# Antheraxanthin

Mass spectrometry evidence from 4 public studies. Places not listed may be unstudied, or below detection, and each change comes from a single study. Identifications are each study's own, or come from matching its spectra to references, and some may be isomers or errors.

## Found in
  whole plant (Arabidopsis thaliana)  1 study
  leaf (Cucumis melo)  1 study
  leaf (Ocimum basilicum)  1 study
  herb (Thymus vulgaris)  1 study